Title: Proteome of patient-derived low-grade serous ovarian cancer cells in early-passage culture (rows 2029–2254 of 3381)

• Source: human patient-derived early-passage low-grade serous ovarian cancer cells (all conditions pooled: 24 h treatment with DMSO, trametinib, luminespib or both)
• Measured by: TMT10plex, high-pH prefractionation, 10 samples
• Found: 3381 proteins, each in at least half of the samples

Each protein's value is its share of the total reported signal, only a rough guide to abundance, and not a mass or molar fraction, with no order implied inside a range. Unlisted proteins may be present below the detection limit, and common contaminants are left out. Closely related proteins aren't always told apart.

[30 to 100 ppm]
gene	description
AARSD1	Alanyl-tRNA editing protein Aarsd1
ABRACL	Costars family protein ABRACL
AGPAT3	1-acyl-sn-glycerol-3-phosphate acyltransferase gamma
AIFM2	Ferroptosis suppressor protein 1
AKR1C3	Aldo-keto reductase family 1 member C3
ALG9	Alpha-1,2-mannosyltransferase ALG9
ALOX5	Polyunsaturated fatty acid 5-lipoxygenase
AMPD2	AMP deaminase 2
ANAPC1	Anaphase-promoting complex subunit 1
APOOL	MICOS complex subunit MIC27
ARFGEF3	Brefeldin A-inhibited guanine nucleotide-exchange protein 3
ARHGAP35	Rho GTPase-activating protein 35
ARHGEF5	Rho guanine nucleotide exchange factor 5
ARIH2	E3 ubiquitin-protein ligase ARIH2
ARMC1	Armadillo repeat-containing protein 1
ARMH3	Armadillo-like helical domain-containing protein 3
ASH2L	Set1/Ash2 histone methyltransferase complex subunit ASH2
BCR	Breakpoint cluster region protein
BPNT2	Golgi-resident adenosine 3',5'-bisphosphate 3'-phosphatase
CANT1	Soluble calcium-activated nucleotidase 1
CARD9	Caspase recruitment domain-containing protein 9
CDCP1	CUB domain-containing protein 1
CDK11A/CDK11B	Cyclin-dependent kinase 11A
CDK2/CDK3	Cyclin-dependent kinase 2
CDK5RAP1	Mitochondrial tRNA methylthiotransferase CDK5RAP1
CELF1	CUGBP Elav-like family member 1
CEP97	Centrosomal protein of 97 kDa
CHUK	Inhibitor of nuclear factor kappa-B kinase subunit alpha
CLIP1	CAP-Gly domain-containing linker protein 1
COG2	Conserved oligomeric Golgi complex subunit 2
COMTD1	Catechol O-methyltransferase domain-containing protein 1
COX4I1	Cytochrome c oxidase subunit 4 isoform 1, mitochondrial
CROT	Peroxisomal carnitine O-octanoyltransferase
CS	Citrate synthase, mitochondrial
CSTB	Cystatin-B
CTNNAL1	Alpha-catulin
CYHR1	Cysteine and histidine-rich protein 1
DAPK3	Death-associated protein kinase 3
DCK	Deoxycytidine kinase
DDT	D-dopachrome decarboxylase
DDX31	ATP-dependent DNA helicase DDX31
DDX55	ATP-dependent RNA helicase DDX55
DHX8	ATP-dependent RNA helicase DHX8
DIP2B	Disco-interacting protein 2 homolog B
DMXL2	DmX-like protein 2
DNA2	DNA replication ATP-dependent helicase/nuclease DNA2
DNAJA2	DnaJ homolog subfamily A member 2
DNPEP	Aspartyl aminopeptidase
DPH5	Diphthine methyl ester synthase
DTX3L	E3 ubiquitin-protein ligase DTX3L
ECI1	Enoyl-CoA delta isomerase 1, mitochondrial
EIF4E2	Eukaryotic translation initiation factor 4E type 2
EPB41L5	Band 4.1-like protein 5
ERBIN	Erbin
ETFB	Electron transfer flavoprotein subunit beta
EXOC3	Exocyst complex component 3
EXOC6	Exocyst complex component 6
EXOSC8	Exosome complex component RRP43
FASTKD1	FAST kinase domain-containing protein 1, mitochondrial
FBXL6	F-box/LRR-repeat protein 6
FKBP5	Peptidyl-prolyl cis-trans isomerase FKBP5
FMNL2	Formin-like protein 2
GAN	Gigaxonin
GCLC	Glutamate--cysteine ligase catalytic subunit
GEMIN4	Gem-associated protein 4
GNA13	Guanine nucleotide-binding protein subunit alpha-13
GNAI1	Guanine nucleotide-binding protein G(i) subunit alpha-1
GNL2	Nucleolar GTP-binding protein 2
GOLT1B	Vesicle transport protein GOT1B
GTF2H2C/GTF2H2	General transcription factor IIH subunit 2-like protein
GTF2H3	General transcription factor IIH subunit 3
ILK	Scaffold protein ILK
IMPA1	Inositol monophosphatase 1
INTS10	Integrator complex subunit 10
ITSN2	Intersectin-2
KBTBD2	Kelch repeat and BTB domain-containing protein 2
KDELR1	ER lumen protein-retaining receptor 1
KIF14	Kinesin-like protein KIF14
KIF15	Kinesin-like protein KIF15
KIF21A	Kinesin-like protein KIF21A
KIF2C	Kinesin-like protein KIF2C
L3HYPDH	Trans-3-hydroxy-L-proline dehydratase
LAMA5	Laminin subunit alpha-5
LAMB3	Laminin subunit beta-3
LIMA1	LIM domain and actin-binding protein 1
LLGL2	LLGL scribble cell polarity complex component 2
LPGAT1	Acyl-CoA:lysophosphatidylglycerol acyltransferase 1
LYPLA1	Acyl-protein thioesterase 1
MAP4K2	Mitogen-activated protein kinase kinase kinase kinase 2
MARK3/MARK2	MAP/microtubule affinity-regulating kinase 3
METTL1	tRNA (guanine-N(7)-)-methyltransferase
MFN2	Mitofusin-2
MGME1	Mitochondrial genome maintenance exonuclease 1
MGST1	Microsomal glutathione S-transferase 1
MLH1	DNA mismatch repair protein Mlh1
MPG	DNA-3-methyladenine glycosylase
MRE11	Double-strand break repair protein MRE11
MRI1	Methylthioribose-1-phosphate isomerase
MRPL19	Large ribosomal subunit protein bL19m
MRPL21	Large ribosomal subunit protein bL21m
MRPL28	Large ribosomal subunit protein bL28m
MRPL3	Large ribosomal subunit protein uL3m
MRPL44	Large ribosomal subunit protein mL44
MRPS9	Small ribosomal subunit protein uS9m
MTIF2	Translation initiation factor IF-2, mitochondrial
MTMR6	Phosphatidylinositol-3,5-bisphosphate 3-phosphatase MTMR6
NAA35	N-alpha-acetyltransferase 35, NatC auxiliary subunit
NAPRT	Nicotinate phosphoribosyltransferase
NASP	Nuclear autoantigenic sperm protein
NCAPD3	Condensin-2 complex subunit D3
NEK9	Serine/threonine-protein kinase Nek9
NELFCD	Negative elongation factor C/D
NFIC/NFIA	Nuclear factor 1 C-type
NIPSNAP1	Protein NipSnap homolog 1
NPM3	Nucleoplasmin-3
NSMAF	Protein FAN
OBSL1	Obscurin-like protein 1
OPLAH	5-oxoprolinase
PAK1IP1	p21-activated protein kinase-interacting protein 1
PARP2	Poly [ADP-ribose] polymerase 2
PC	Pyruvate carboxylase, mitochondrial
PCID2	PCI domain-containing protein 2
PDCL3	Phosducin-like protein 3
PDPR	Pyruvate dehydrogenase phosphatase regulatory subunit, mitochondrial
PGLS	6-phosphogluconolactonase
PI4KA	Phosphatidylinositol 4-kinase alpha
PIGT	GPI-anchor transamidase component PIGT
PLK1	Serine/threonine-protein kinase PLK1
PLRG1	Pleiotropic regulator 1
PNPLA2	Patatin-like phospholipase domain-containing protein 2
PPFIA1	Liprin-alpha-1
PPFIBP1	Liprin-beta-1
PPP1CC	Serine/threonine-protein phosphatase PP1-gamma catalytic subunit
PPP2R2D	Serine/threonine-protein phosphatase 2A 55 kDa regulatory subunit B delta isoform
PRPF38A	Pre-mRNA-splicing factor 38A
PRPF38B	Pre-mRNA-splicing factor 38B
PSMD7	26S proteasome non-ATPase regulatory subunit 7
PSME2	Proteasome activator complex subunit 2
PSMG2	Proteasome assembly chaperone 2
PTCD3	Small ribosomal subunit protein mS39
PTGES2	Prostaglandin E synthase 2
PTPMT1	Phosphatidylglycerophosphatase and protein-tyrosine phosphatase 1
PXDN	Peroxidasin homolog
R3HDM4	R3H domain-containing protein 4
RAB13	Ras-related protein Rab-13
RABL6	Rab-like protein 6
RBM27	RNA-binding protein 27
RELCH	RAB11-binding protein RELCH
RNPS1	RNA-binding protein with serine-rich domain 1
RPLP2	Large ribosomal subunit protein P2
RPS11	Small ribosomal subunit protein uS17
RPS17	Small ribosomal subunit protein eS17
RPS6KA3	Ribosomal protein S6 kinase alpha-3
RPS6KA4	Ribosomal protein S6 kinase alpha-4
RTCB	RNA-splicing ligase RtcB homolog
RTRAF	RNA transcription, translation and transport factor protein
S100A1	Protein S100-A1
SAFB2	Scaffold attachment factor B2
SCP2	Sterol carrier protein 2
SDC4	Syndecan-4
SEC11A	Signal peptidase complex catalytic subunit SEC11A
SEC22A	Vesicle-trafficking protein SEC22a
SEC24B	Protein transport protein Sec24B
SEL1L	Protein sel-1 homolog 1
SETD7	Histone-lysine N-methyltransferase SETD7
SFPQ	Splicing factor, proline- and glutamine-rich
SHTN1	Shootin-1
SIPA1L3	Signal-induced proliferation-associated 1-like protein 3
SLC12A2	Solute carrier family 12 member 2
SLTM	SAFB-like transcription modulator
SMC6	Structural maintenance of chromosomes protein 6
SMG8	Nonsense-mediated mRNA decay factor SMG8
SMYD2	N-lysine methyltransferase SMYD2
SNW1	SNW domain-containing protein 1
SNX27	Sorting nexin-27
SNX4	Sorting nexin-4
SNX9	Sorting nexin-9
SPG7	Mitochondrial inner membrane m-AAA protease component paraplegin
SPOUT1	28S rRNA (uridine-N(3))-methyltransferase
SPTLC2	Serine palmitoyltransferase 2
SREK1	Splicing regulatory glutamine/lysine-rich protein 1
SRPRB	Signal recognition particle receptor subunit beta
SRSF4	Serine/arginine-rich splicing factor 4
SRSF5	Serine/arginine-rich splicing factor 5
STAT6	Signal transducer and activator of transcription 6
STRIP1	Striatin-interacting protein 1
SUB1	Activated RNA polymerase II transcriptional coactivator p15
SURF6	Surfeit locus protein 6
TBC1D15	TBC1 domain family member 15
TBK1	Serine/threonine-protein kinase TBK1
TBP/TBPL2	TATA-box-binding protein
THOC3	THO complex subunit 3
THOC6	THO complex subunit 6
THUMPD1	THUMP domain-containing protein 1
TMCO3	Transmembrane and coiled-coil domain-containing protein 3
TMED9	Transmembrane emp24 domain-containing protein 9
TMEM126B	Complex I assembly factor TMEM126B, mitochondrial
TOR1AIP2	Torsin-1A-interacting protein 2
TRIM32	E3 ubiquitin-protein ligase TRIM32
TRIM47	E3 ubiquitin-protein ligase TRIM47
TRIM56	E3 ubiquitin-protein ligase TRIM56
TRIP11	Thyroid receptor-interacting protein 11
TRMT1	tRNA (guanine(26)-N(2))-dimethyltransferase
UBE2G1	Ubiquitin-conjugating enzyme E2 G1
UBE2Q1	Ubiquitin-conjugating enzyme E2 Q1
UFD1	Ubiquitin recognition factor in ER-associated degradation protein 1
UPF3B	Regulator of nonsense transcripts 3B
USP25	Ubiquitin carboxyl-terminal hydrolase 25
USP9X	Ubiquitin carboxyl-terminal hydrolase 9X
VPS13A	Intermembrane lipid transfer protein VPS13A
VPS53	Vacuolar protein sorting-associated protein 53 homolog
VTA1	Vacuolar protein sorting-associated protein VTA1 homolog
VWA8	von Willebrand factor A domain-containing protein 8
WDR48	WD repeat-containing protein 48
WDR82	WD repeat-containing protein 82
WDR89	WD repeat-containing protein 89
XPO6	Exportin-6
ZC3H15	Zinc finger CCCH domain-containing protein 15
ZC3HAV1L	Zinc finger CCCH-type antiviral protein 1-like
ZNF638	Zinc finger protein 638

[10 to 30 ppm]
symbol	protein
ATP6V0A2	V-type proton ATPase 116 kDa subunit a 2
CHLSN	Protein cholesin
GNB4	Guanine nucleotide-binding protein subunit beta-4
LANCL1	Glutathione S-transferase LANCL1
TBC1D9B	TBC1 domain family member 9B
VPS33B	Vacuolar protein sorting-associated protein 33B